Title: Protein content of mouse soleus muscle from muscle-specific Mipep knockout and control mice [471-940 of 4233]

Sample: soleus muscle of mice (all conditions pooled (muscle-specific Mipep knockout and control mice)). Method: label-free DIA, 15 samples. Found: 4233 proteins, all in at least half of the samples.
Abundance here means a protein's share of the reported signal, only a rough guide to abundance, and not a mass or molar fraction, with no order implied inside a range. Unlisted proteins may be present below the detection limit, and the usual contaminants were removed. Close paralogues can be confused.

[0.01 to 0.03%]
Acad10
Acadsb
Acss1
Actr1a/Actr1b
Adh5
Adk
Ahcy
Ahsg
Ak2
Akr1b7/Akr1b8
Ampd1
Angptl7
Ank1
Anxa1
Anxa11
Apeh
Apoa4
Apool
Arf2
Arl6ip5
As3mt
Atp5mj
Auh
Bag2
Bag3
Bcat2
Bckdha
C3
Cab39
Cacna2d1
Calm1/Calm2/Calm3
Calu
Canx
Cat
Cavin4
Cbr1
Cct4
Cct8
Cdh13
Ckb
Clu
Cmbl
Cmpk1
Col14a1
Col4a2
Col5a1
Col5a2
Comp
Coq6
Coq7
Cpa3
Cyb5r3
Cyp2u1
Dbi
Dctn2
Dctn3
Dhrs4
Dkc1
Dnaja2
Dnaja3
Dnaja4
Dnajb4
Dnajc11
Dnm1l
Dpysl2
Dstn
Dync1h1
Dynll2
Ehbp1l1
Ehd1
Eif4e
Endog
Eno2
Ephx2
Fabp5
Fam162a
Fam210a
Fasn
Fga
Fgg
Fis1
Fitm1
Fundc2
Ganab
Gars1
Gc
Glrx3
Gmpr2/Gmpr
Gps1
Gpt
Grhpr
Gsta4
Gstk1
Gstm5
H1-5
H2az1/H2az2
Hint2
Hnrnpa1
Hnrnpa3
Hnrnpk
Hnrnpu
Hsd17b4
Hsd17b8
Hsp90aa1
Hsp90b1
Hspa4
Hspb3
Hspb8
Idh1
Ighg2b
Ipo7
Itgb1
Jph1
Khsrp
Kpnb1
Letm1
Lmnb1
Lmnb2
Map4
Mapre3
Mavs
Mgst3
Msn
Mtatp8
Mtco1
Mtnd1
Nampt
Naxe
Ndufa3
Ndufab1
Ndufs6
Nefl
Nefm
Nid2
Nme1
Npepps
Nrap
Nt5c3a
Oplah
Pacsin3
Padi2
Pcbp1
Pccb
Pcmt1
Pdia3
Pdia6
Pdk4
Pgam1
Pgls
Pgp
Pitrm1
Plin4
Plpbp
Ppp1ca/Ppp1cb/Ppp1cc
Ppp1cb
Ppp2cb/Ppp2ca
Prkar2a
Prune1
Prxl2a
Psma1
Psma3
Psma4
Psma6
Psmb6
Psmc1
Psmc3
Psmd11
Psmd3
Ptgr2
Pygb
Rab10
Rab18
Rab7a
Rack1
Rhoc/Rhoa
Rmdn1
Rnh1
Rpl10a
Rpl11
Rpl13
Rpl14
Rpl17
Rpl19
Rpl22
Rpl27
Rpl28
Rpl30
Rpl31
Rpl35a
Rpl4
Rpl7
Rpl7a
Rpl8
Rpl9
Rplp0
Rps11
Rps12
Rps14
Rps15a
Rps16
Rps2
Rps20
Rps28
Rps3a
Rps5
Rps7
Rtn4
S100a10
Scp2
Sdhd
Smarca5
Smtnl1
Snta1
Spr
Sptan1
Sptb
Sptbn1
Srsf3
Syncrip
Synm
Tagln
Tagln2
Taldo1
Tgfbi
Tgm2
Tkt
Tln2
Tmem11
Tmem65
Tmod1
Trpc2
Tuba8
Txnl1
Ube2l3
Uqcrh
Usp14
Vapa
Vwa8
Ywhab
Ywhah

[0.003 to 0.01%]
Aacs
Aars1
Abcb7
Abhd11
Acot2
Actn4
Acyp1
Agpat3
Ak3
Akr1b8
Ank2
Anpep
Anxa3
Anxa4
Anxa7
Apip
Aprt
Arpc3
Asrgl1
Atp2b1
Bckdk
Bcl2l13
Blvrb
Bphl
Bzw2
Ca1
Cacna1s
Cacnb1
Cand2
Cap2
Capn1
Capns1
Capza1
Carnmt1
Cbr4
Cct2
Cct3
Cct6a
Cdv3
Cfd
Chchd2
Ckap4
Clip1
Cltc
Clybl
Cndp2
Coa3
Col2a1
Col4a1
Coq3
Cox7b
Ctsb
Cuta
Cyrib
Dbt
Dctn1
Ddah2
Ddx1
Dhrs7c
Dmd
Dnpep
Eci2
Efemp1
Ehd4
Eif4h
Epdr1
Ephb4
Ephx1
Eprs1
Erp44
Etfrf1
Ethe1
Fech
Fgb
Flot1
Fmr1/Fxr1/Fxr2
Fn1
Ftl1
Fus
Fxr1
Gart
Gcdh
Glod4
Gmfb
Gmpr
Gng12
Gng5
Gpx1
Grpel1
Gstz1
Hnrnpab
Hnrnpm
Hsdl2
Iars2
Igkc
Jph2
Kars1
Kif5b
Lamb1
Lamp2
Lmod3
Lonp1
Lta4h
Ly6c1
Lyrm4
Mccc1
Mccc2
Mcu
Mdp1
Metap1
Mfap5
Mlycd
Mpi
Mrpl12
Mrpl27
Mtnd4
Mtnd5
Mtres1
Mtx1
Mvp
Myh11
Myl12b/Myl9
Mylk2
Myo18a
Myo1c
Ndufa11
Npm1
Nqo1
Nsfl1c
Nup155
Ola1
Oxsr1
Pafah1b2
Pdp1
Pdpr
Pfn2
Pgm5
Phykpl
Pmpcb
Ppa1
Ppa2
Ppib
Ppif
Ppp1r12b
Ppp1r3a
Ppp1r7
Ppp2ca
Prep
Psma5
Psmb1
Psmb4
Psmb5
Psmb7
Psmc2
Psmc4
Psmc6
Psmd13
Psmd14
Psmd2
Psmd4
Psmd5
Psmd6
Psmd7
Psmd8
Pura
Rbm3
Rdx
Rpa1
Rpl10
Rpl13a
Rpl15
Rpl18
Rpl23a
Rpl24
Rpl3
Rpl32
Rpl34
Rpl38
Rps10
Rps17
Rps21
Rps27/Rps27l
Rsu1
Ryr3/Ryr1/Ryr2
Sar1b
Sbk2
Scrn3
Sdr39u1
Serbp1
Serpinc1
Serpinf1
Serpinh1
Sgcd
Sgcg
Sh3glb1
Slc2a4
Slc4a1
Smpx
Sorbs1
Srsf2
Stim1
Stoml2
Suclg2
Synj2bp
Sypl2
Tbrg4
Tcp1
Tecr
Tfam
Timm44
Tln1
Tmed9
Tmem126a
Tmem14c
Tmpo
Tnmd
Tom1
Tomm22
Tomm5
Tpm4
Tra2b
Trim16
Txnrd1
Ube2d3
Unc45b
Vat1
Vps35
Vwa5a
Wars1
Wfs1